## Escherichia coli Phosphomannomutase (manB) [P24175]

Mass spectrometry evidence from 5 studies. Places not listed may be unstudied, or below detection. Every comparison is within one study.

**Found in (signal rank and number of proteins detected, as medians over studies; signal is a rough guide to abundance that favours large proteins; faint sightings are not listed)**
- biofilm  rank 430 of 2300 (1 study)
- SNU-C5 cells (Homo sapiens with Escherichia coli)  rank 5300 of 9100 (1 study)

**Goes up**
- biofilms of Escherichia coli strain Ec223 | TMN vs water control | quantified only in Ec223 TMN (n=4)
- biofilms of Escherichia coli variant TMN_2 derived from strain Ec1655 vs biofilms of Escherichia coli strain Ec1655 | TMN-selected variant TMN_2 vs parental strain, both water controls | quantified only in Ec1655 var2 water (n=4)
- Escherichia coli K-12 MG1655 cells grown in MOPS glucose minimal medium | aerobic vs anaerobic growth, wild type | 4-fold (n=3)
- human SNU-C5 colorectal cancer cells | EPEC-0 infection (2 h) vs uninfected | 2.9-fold (n=2)
- human SNU-C5 colorectal cancer cells | EPEC-1 infection (2 h) vs uninfected | 11-fold (n=2)
- human SNU-C5 colorectal cancer cells | EPEC-2 infection (2 h) vs uninfected | 9.4-fold (n=2)
- human SNU-C5 colorectal cancer cells | EPEC-1 TirAA infection (2 h) vs uninfected | 13-fold (n=2)

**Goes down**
- Escherichia coli ATCC 25922 grown to early stationary phase in Mueller-Hinton broth | nitroxoline-resistant mutant M10 vs wild type | 1.8-fold (n=4)
- engineered E. coli strain MX203 cultures | 0.05 mM IPTG vs no IPTG, phaB plasmid | 12-fold (n=3)
- engineered E. coli strain MX203 cultures | 0.5 mM IPTG vs no IPTG, phaB plasmid | quantified only in phaB uninduced (n=3)